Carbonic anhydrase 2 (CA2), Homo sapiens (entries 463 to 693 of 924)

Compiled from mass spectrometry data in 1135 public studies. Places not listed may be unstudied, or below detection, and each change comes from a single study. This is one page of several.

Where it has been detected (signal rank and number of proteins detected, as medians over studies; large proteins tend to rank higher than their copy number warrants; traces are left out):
• B cells  #2100 of 4900 (2 studies, 1600 to 2600)
• placenta barrier model  #2500 of 7000 (1 study)
• OKF6/TERT1 cells  #2000 of 4100 (1 study)
• induced neurons  #2800 of 8700 (2 studies, 1300 to 4400)
• BT-474 cells  #2600 of 7300 (2 studies, 1300 to 4000)
• glioma stem cells  #2800 of 8500 (2 studies, 960 to 4700)
• KM12 cells  #2300 of 5500 (2 studies, 890 to 3700)
• neurons  #2400 of 5800 (1 study)
• kidney tubular epithelial cells  #3000 of 9200 (1 study)
• ovarian clear cell carcinoma cells  #2500 of 6100 (1 study)
• Patu-T cells  #1700 of 2800 (1 study)
• JHOC-5 cells  #2700 of 6900 (2 studies, 1700 to 3600)
• iPSC-derived cardiomyocytes  #2600 of 6400 (4 studies, 970 to 4200)
• SCC13 cells  #2200 of 4400 (1 study)
• A549 cells  #2800 of 7200 (8 studies, middle half 1900 to 3200)
• stem cell-derived islets  #2200 of 4700 (1 study)
• LS174T cells  #2000 of 3500 (1 study)
• craniopharyngioma  #2000 of 3600 (1 study)
• K562 cells  #2800 of 6900 (5 studies, 2300 to 4200)
• pluripotent stem cells  #2600 of 5600 (1 study)
• MDA-MB-231 cells  #2600 of 5700 (7 studies, 1700 to 5200)
• H1944 cells  #1800 of 2700 (1 study)
• DLD-1 cells  #2400 of 4600 (7 studies, 1300 to 3000)
• Ewing sarcoma xenograft tumors (Homo sapiens with Mus musculus)  #2600 of 5600 (1 study)
• SW1990 cells  #3000 of 7000 (1 study)
• colon organoids  #2600 of 5400 (2 studies, 640 to 4600)
• iPSC-derived midbrain dopaminergic neurons  #3000 of 6800 (2 studies, 2400 to 3600)
• glioblastoma stem cells  #2100 of 3400 (1 study)
• SUM159PT cells  #2800 of 6000 (2 studies, 2300 to 3300)
• UM-UC-3 cells  #2600 of 5200 (1 study)
• ERα-CALUX cells  #2500 of 4700 (1 study)
• induced hepatocytes  #2800 of 5900 (1 study)
• pancreatic stellate cells  #2400 of 4200 (1 study)
• KBM-7 cells  #3200 of 7500 (1 study)
• OV81.2 cells  #3200 of 7200 (1 study)
• iPSC-derived neural cells  #3400 of 8300 (1 study)
• MM.1S cells  #3100 of 6800 (5 studies, 240 to 4200)
• induced pluripotent stem cells  #3400 of 7700 (9 studies, middle half 2500 to 3500)
• SU.86.86 cells  #3500 of 7900 (1 study)
• H441 cells  #3400 of 7600 (1 study)
• CD4+CCR6+ T cells  #2800 of 5000 (1 study)
• transplanted colon organoids  #2700 of 4700 (1 study)
• RCC4 cells  #3100 of 6300 (1 study)
• stem cell-derived cerebral organoids  #2900 of 5600 (1 study)
• GP2d cells  #3100 of 6200 (1 study)
• CaOV3 cells  #2800 of 5000 (1 study)
• CD34+ bone marrow cells  #2500 of 4100 (1 study)
• MDA-MB-231-LM2 cells  #3000 of 5600 (1 study)
• embryonic stem cells  #3600 of 8100 (4 studies, 1600 to 4300)
• Expi293F cells  #2400 of 3400 (1 study)
• naive pluripotent stem cells  #2700 of 4300 (1 study)
• proximal tubular epithelial cells  #3400 of 6400 (1 study)
• LPS141 cells  #3500 of 6600 (1 study)
• osteoblasts  #3800 of 7100 (1 study)
• JJN-3 cells  #4200 of 8400 (1 study)
• PEO1 cells  #3700 of 6300 (1 study)
• HCCLM3 cells  #3500 of 5800 (1 study)
• iPSC-derived midbrain progenitor cells  #3800 of 6700 (1 study)
• A549 cells (Homo sapiens with Influenza A virus)  #4500 of 8800 (2 studies, 3800 to 5200)
• cultured adipocytes  #3800 of 6000 (1 study)
• mesenchymal stem cells  #4200 of 7500 (1 study)
• AMO-1 cells  #3600 of 5300 (1 study)
• AGS cells  #3900 of 6500 (2 studies, 2900 to 5000)
• N/TERT-1 keratinocytes  #4100 of 6900 (1 study)
• SEM cells  #4500 of 8100 (1 study)
• iPSC-derived myoblasts  #3800 of 5700 (1 study)
• NCI-H929 cells  #4600 of 8500 (1 study)
• NCI-H23 cells  #3900 of 6100 (2 studies, 2500 to 5400)
• germinal vesicle oocytes  #3900 of 6000 (1 study)
• Panc-1 cells  #4400 of 6900 (2 studies, 3500 to 5400)
• giant cell tumor of bone cells  #4500 of 7000 (1 study)
• cancer cell lines  #4400 of 6600 (1 study)
• foreskin fibroblasts  #5100 of 8800 (1 study)
• NCI-H660 cells  #5400 of 9500 (1 study)
• liver endothelial cells  #5200 of 8400 (1 study)
• MFM223 and MDA-MB-231 cells  #4800 of 6900 (1 study)
• cultured cancer cells  #5600 of 8300 (1 study)

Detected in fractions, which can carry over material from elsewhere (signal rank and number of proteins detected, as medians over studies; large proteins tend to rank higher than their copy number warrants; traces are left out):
• retina, lysis buffer extract  #5 of 4400 (1 study)
• retina, RIPA buffer extract  #9 of 4600 (1 study)
• 3D bone model, culture medium  #22 of 2300 (1 study)
• lung, soluble fraction  #43 of 2300 (1 study)
• blood, depleted of abundant proteins  #25 of 710 (1 study)
• THP-1 macrophages, culture medium  #37 of 1200 (3 studies, 24 to 130)
• monocyte-derived macrophages, culture medium  #37 of 930 (1 study)
• hemodialysis filter membrane eluate, eluate  #41 of 1000 (1 study)
• KG-1a cells, SMA-resistant membranes  #83 of 2700 (1 study)
• spinal cord, synaptoneurosomes  #130 of 5500 (1 study)
• HaCaT cells, culture medium  #58 of 1100 (3 studies, 58 to 72)
• red blood cells, membranes  #40 of 440 (1 study)
• stomach, ultrafiltrate fraction (<10 kDa)  #43 of 410 (1 study)
• gastric mucus, mucus  #66 of 970 (1 study)
• frontal cortex, aggregate-depleted supernatant  #110 of 1500 (1 study)
• leukocyte- and platelet-rich fibrin, culture medium  #85 of 900 (1 study)
• liver, S9 fraction  #84 of 850 (1 study)
• neutrophils, cytosol  #110 of 1500 (1 study)
• stomach, ultrafiltrate below 10 kDa  #120 of 1700 (1 study)
• liver, RIPA-soluble fraction  #140 of 2200 (1 study)
• frontal cortex, sarkosyl-insoluble fraction  #140 of 2100 (1 study)
• substantia nigra, neuromelanin granules  #140 of 1800 (1 study)
• white matter, extracellular vesicles  #200 of 3500 (1 study)
• MEG-01 cells, secretome  #170 of 2300 (1 study)
• primary hepatocytes, culture medium  #100 of 870 (1 study)
• platelets, secretome  #160 of 1900 (1 study)
• A431 cells, culture medium  #130 of 1100 (1 study)
• red blood cells, membrane vesicles  #78 of 410 (1 study)
• kidney tubulointerstitium, extracellular matrix-enriched fraction  #150 of 1500 (1 study)
• brain, sarkosyl-insoluble fraction  #200 of 2500 (1 study)
• urine, extracellular vesicles  #130 of 1100 (11 studies, middle half 100 to 160)
• brain white matter, myelin  #270 of 4600 (1 study)
• angular gyrus, Sarkosyl-soluble fraction  #280 of 4000 (1 study)
• Brodmann area 39 cortex, sarkosyl-insoluble fraction  #160 of 1200 (1 study)
• prefrontal cortex, large extracellular vesicles  #140 of 1100 (1 study)
• hippocampus, lysis buffer extract  #310 of 4300 (1 study)
• cingulate gyrus, sarkosyl-insoluble fraction  #160 of 1100 (1 study)
• colorectal cancer organoids, culture medium  #290 of 3700 (1 study)
• frontal cortex, high-speed pellet  #160 of 1100 (1 study)
• MCF10A cells, extracellular vesicles  #180 of 1300 (2 studies, 170 to 190)
• glomerulus, cellular fraction  #240 of 2300 (1 study)
• HEK293 cells, cytosol  #240 of 2200 (2 studies, 130 to 350)
• skin, cellular extract  #200 of 1500 (1 study)
• aorta, anion exchange late peak  #180 of 1200 (1 study)
• THP-1 cells, culture medium  #240 of 2000 (1 study)
• hippocampus, RIPA buffer extract  #340 of 4200 (1 study)
• brain, extracellular vesicles  #260 of 2400 (2 studies, 180 to 350)
• circulating angiogenic cells, culture medium  #190 of 1100 (1 study)
• aorta, whole extract  #210 of 1200 (1 study)
• H522 cells, culture medium  #220 of 1300 (1 study)
• blood serum, depleted of abundant proteins  #200 of 1100 (4 studies, 180 to 230)
• HEK293T cells, culture medium  #250 of 1600 (1 study)
• lung, insoluble fraction  #240 of 1400 (1 study)
• bronchoalveolar lavage fluid, depleted of abundant proteins  #230 of 1200 (2 studies, 100 to 360)
• HPDE cells, culture medium  #290 of 2000 (1 study)
• liver, low-speed pellet  #410 of 3600 (1 study)
• aorta, anion exchange early peak  #230 of 1200 (1 study)
• keratinocytes, culture medium  #280 of 1600 (1 study)
• blood plasma, depleted of abundant proteins  #220 of 1000 (13 studies, middle half 130 to 260)
• MCF7 cells, cytosol  #200 of 810 (1 study)
• platelets, extracellular vesicles  #200 of 810 (1 study)
• liver, RIPA-insoluble fraction  #280 of 1600 (1 study)
• liver, microsomes  #440 of 3800 (1 study)
• blood plasma, extracellular vesicles  #220 of 950 (5 studies, 170 to 830)
• HEK293 cells, culture medium  #320 of 1900 (2 studies, 210 to 430)
• JEG-3 cells, extracellular vesicles (Homo sapiens with Zika virus)  #300 of 1600 (1 study)
• HBEC34-KT cells, culture medium  #550 of 5000 (1 study)
• cerebral cortex, synaptoneurosomes  #570 of 5400 (1 study)
• HCT116 cells, culture medium  #380 of 2400 (1 study)
• cerebral cortex, sarkosyl-insoluble fraction  #340 of 1800 (1 study)
• JEG-3 cells, extracellular vesicles  #320 of 1600 (1 study)
• MHCC97L cells, culture medium  #280 of 1100 (1 study)
• lung cancer cell lines, culture medium  #540 of 4100 (1 study)
• aorta, heparin cation exchange peak  #380 of 1900 (1 study)
• HEK293T cells, lysosomes  #450 of 2600 (1 study)
• kidney tubulointerstitium, cellular fraction  #410 of 2000 (1 study)
• MCF7 cells, nucleus  #290 of 980 (1 study)
• brain, extracellular matrix  #330 of 1200 (1 study)
• HEK293T cells, mitochondria  #490 of 2800 (1 study)
• retina, extracellular vesicles  #360 of 1300 (1 study)
• RKO cells, culture medium  #480 of 2200 (1 study)
• HEK293T cells, microsomes  #850 of 6400 (1 study)
• HEK293T cells, FUS droplets  #540 of 2400 (1 study)
• HEK293 cells, nucleoplasm  #660 of 3400 (1 study)
• HEK293 cells, soluble fraction  #770 of 4300 (1 study)
• HNSCC cell lines, culture medium  #660 of 3000 (1 study)
• breast adipose tissue, extracellular vesicles  #570 of 2300 (1 study)
• angular gyrus, sarkosyl-insoluble fraction  #1100 of 7500 (1 study)
• MCF-7 cells, extracellular vesicles  #630 of 2300 (2 studies, 480 to 780)
• amniotic fluid, extracellular vesicles  #860 of 4100 (2 studies, 570 to 1100)
• iPSC-derived astrocytes, extracellular vesicles  #710 of 2700 (1 study)
• LoVo cells, culture medium  #640 of 2100 (1 study)
• KM12L4a cells, culture medium  #750 of 2700 (1 study)
• pancreatic ductal adenocarcinoma cells, secretome  #910 of 3100 (1 study)
• metastatic melanoma tissue, extracellular vesicles  #1300 of 6000 (1 study)
• Huh7 cells, cytoplasm  #1300 of 5700 (1 study)
• naive pluripotent stem cells, chromatin  #1500 of 5600 (1 study)
• HEK293F cells, cytoplasm  #1600 of 5700 (1 study)

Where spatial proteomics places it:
• cytosol  U2OS cells, NCI-H1975 cells, Flp-In 293 cells, HEK293 cells, THP-1 cells, HaCaT cells, CFBE41o- cells

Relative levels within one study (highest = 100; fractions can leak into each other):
• kidney cancer cell lines 100, haematopoietic and lymphoid cancer cell lines 18, upper aerodigestive tract cancer cell lines 16, ovary cancer cell lines 14, down to central nervous system cancer cell lines 4
• MCF7 cells 100, HCC1569 cells 47, HCC70 cells 37, HCC1937 cells 18, down to LCC2 cells 11
• CAL-51 cells 100, HCC38 cells 99, HCC1143 cells 85, MCF7 cells 65, down to T47D cells 20
• HCC1937 cells 100, HCC2157 cells 59, HCC1599 cells 39, MDA-MB-453 cells 20, down to BT-549 cells 13
• hepatocytes 100, Kupffer cells 3
• embryoid bodies 100, induced pluripotent stem cells 28, foreskin fibroblasts 10
• RKO cells 100, HT-29 cells 64, induced pluripotent stem cells 30
• embryoid bodies 100, embryonic stem cells 36, foreskin fibroblasts 25
• embryoid bodies 100, embryonic stem cells 46, foreskin fibroblasts 23
• Caki-2 cells 100, A-498 cells 87, Caki-1 cells 14
• MOLM-13 cells 100, OCI-AML5 cells 47, OCI-AML3 cells 46, OCI-AML2 cells 44, down to KG-1 cells 1
• SK-MEL-1 cells 100, SH-4 cells 76, A375 cells 26, RPMI-7951 cells 10, down to G-361 cells 5
• SEM cells 100, COG-LL-355h cells 89, REH cells 77, COG-LL-356h cells 73, down to SUP-B15 cells 7
• KYSE-270 cells 100, SU.86.86 cells 9, COR-L24 cells 1
• 2102Ep cells 100, embryonic stem cells 55
• NUGC cells 100, MKN cells 1, HFE cells 1
• HEK293T cells 100, CAL-33 cells 17, Jurkat cells 1, SK-N-AS cells 1
• white adipose tissue 100, stromal vascular fraction 58, adipocytes 5
• HEK293T cells 100, HCT116 cells 14, U2OS cells 6, RPE1 cells 2
• PLC/PRF/5 cells 100, Huh7 cells 59, HuH-1 cells 30, Hep3B cells 4, down to HLF cells 1
• MCF7 cells 100, A431 cells 50, NCI-H2030 cells 26, LPS141 cells 5, down to SK-MEL-2 cells 1
• lung cancer cell lines culture medium 100, cancer-associated fibroblasts culture medium 59, colorectal cancer cell lines culture medium 53, pancreatic cancer cell lines culture medium 40
• AsPC-1 cells 100, Panc 10.05 cells 50, SW1990 cells 17, HPAC cells 1, down to PANC-1 cells 1
• PLC/PRF/5 cells 100, Huh7 cells 59, HuH-1 cells 30, Hep3B cells 4, down to PH5CH-LTm cells 1
• NCI-H1437 cells culture medium 100, NCI-H23 cells culture medium 16
• NIH:OVCAR-3 cells 100, IGROV1 cells 21, KURAMOCHI cells 6, JHOC-5 cells 3, down to OVSAHO cells 1
• red blood cells 100, reticulocytes 55, bone marrow reticulocytes 38
• fractions of neural stem cells: cytosol 100, whole 83, nucleus 25
• NOMO-1 cells 100, MOLM-16 cells 35, K562 cells 1
• MCF10A cells 100, BT-549 cells 1, MDA-MB-231 cells 1
• proximal colon 100, distal colon 40, terminal ileum 3
• fractions of HEK293T cells: whole 100, microsomes 88, REEP5-positive ER membrane vesicles 42

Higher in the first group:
• human A549 cells | NS1 G184R vs NS1 G184 virus (S103/I106 background) | 2x (n=6)
• human A549 cells | NS1 G184R vs NS1 G184 virus (F103/M106 background) | 1.8x (n=6)
• human A549 cells | NS1 G184R vs NS1 G184 virus (dsRNA-binding mutant, F103/M106 background) | 1.9x (n=6)
• human acute myeloid leukaemia cells | TGS1 knockdown vs control shRNA | 2x (n=3)
• blood plasma fractions of elderly patients after depletion of abundant proteins | activated platelet-rich plasma vs platelet-poor plasma | 5.7x (n=32)
• large extracellular vesicles isolated from blood plasma of healthy adults | 7 days storage vs immediate processing, citrate tube | 13x (n=3)
• serum of patients undergoing elective major surgery | end of surgery vs before surgery | 2.1x (n=20)
• human BT474 breast cancer cells | 20 µM E2 vs untreated | 4.4x (n=4)
• human Calu-3 cells | SARS-CoV-2 infection (24 h) vs mock | 2.7x (n=3)
• human carotid artery tissue | complicated lesion vs atheromatous plaque | 6.2x (n=5)
• chondrocytes freshly isolated from knee cartilage of people with osteoarthritis | high-grade (degraded) vs low-grade (intact) cartilage from the same patients | 1.5x (n=68)
• human cerebral organoids derived from stem cells | day 43 vs day 0 of differentiation | 1.7x (n=4)
• human cerebral organoids derived from stem cells | day 70 vs day 0 of differentiation | 2.3x (n=4)
• human cerebral organoids derived from stem cells | day 120 vs day 0 of differentiation | 1.9x (n=4)
• cerebrospinal fluid from human donors | 0.01% blood spike-in vs no blood | 2.8x (n=4)
• cerebrospinal fluid from human donors | 0.1% blood spike-in vs no blood | 17x (n=4)
• cerebrospinal fluid from human donors | 1% blood spike-in vs no blood | 96x (n=4)
• cerebrospinal fluid from human patients | subarachnoid hemorrhage vs control | 3x (n=4)
• differentiated epithelial cells of human colon organoids grown in vitro vs stem cells of human colon organoids grown in vitro | differentiated cells vs stem cells | 4.6x (n=3)
• goblet cells of human colon organoids grown in vitro vs stem cells of human colon organoids grown in vitro | goblet cells vs stem cells | 2.1x (n=3)
• 10-week cortical organoids differentiated from human induced pluripotent stem cells vs human induced pluripotent stem cells (UCLiOO017-A-1 line) | cortical organoids (BrainPhys medium) vs undifferentiated iPSCs | 3.4x (n=3)
• adipocytes differentiated in culture from stromal vascular fraction cells of human subcutaneous adipose tissue | rosiglitazone vs solvent control | 3x (n=7)
• embryoid bodies differentiated from human hi12 iPSCs vs human hi12 induced pluripotent stem cells | embryoid bodies vs iPSCs | 3.6x (n=3)